EEF1A1 – Elongation factor 1-alpha in Macaca mulatta

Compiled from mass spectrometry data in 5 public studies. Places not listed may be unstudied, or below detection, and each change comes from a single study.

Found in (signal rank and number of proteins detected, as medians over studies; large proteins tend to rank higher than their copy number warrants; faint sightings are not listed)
* pancreas | #12 of 5300 (1 study)
* duodenum | #14 of 5900 (1 study)
* spleen | #16 of 6400 (1 study)
* pituitary gland | #19 of 7200 (1 study)
* thymus | #19 of 6800 (1 study)
* stomach | #22 of 6600 (1 study)
* adrenal gland | #23 of 7100 (1 study)
* kidney | #22 of 5900 (1 study)
* liver | #23 of 4900 (1 study)
* fallopian tube | #28 of 6400 (1 study)
* cecum | #29 of 6500 (1 study)
* ileocecum | #29 of 5300 (1 study)
* thyroid gland | #31 of 5000 (1 study)
* lung | #36 of 6200 (1 study)
* skin of back | #36 of 5300 (1 study)
* uterus | #39 of 4800 (1 study)
* ovary | #41 of 4400 (1 study)
* hippocampus | #55 of 5800 (1 study)
* facial skin | #46 of 3400 (1 study)
* frontal pole | #62 of 6000 (1 study)
* hypothalamus | #65 of 6100 (1 study)
* superior temporal gyrus | #66 of 6000 (1 study)
* aortic arch | #60 of 4800 (1 study)
* supramarginal gyrus | #76 of 6200 (1 study)
* heart | #59 of 3300 (1 study)
* femoral artery | #72 of 3500 (1 study)
* carotid artery | #82 of 4500 (1 study)
* femoral vein | #90 of 3300 (1 study)
* entorhinal cortex | #89 of 1300 (1 study)
* primary visual cortex | #94 of 1200 (1 study)
* dorsolateral prefrontal cortex | #93 of 1100 (1 study)
* seminal plasma | #590 of 1600 (1 study)
* skeletal muscle | #740 of 2000 (1 study)

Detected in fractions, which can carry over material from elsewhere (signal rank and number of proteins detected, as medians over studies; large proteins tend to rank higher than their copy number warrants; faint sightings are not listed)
* lens nucleus, water-insoluble fraction | #47 of 270 (1 study)

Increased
* albumin-depleted amniotic fluid from pregnant rhesus macaques | gestation day 110 vs day 85 | 1.3-fold (n=7)
* lens nucleus of female rhesus macaques | water-insoluble vs water-soluble fraction, young | 2.3-fold (n=4)

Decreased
* albumin-depleted amniotic fluid from pregnant rhesus macaques | gestation day 135 vs day 110 | 1.4-fold (n=7)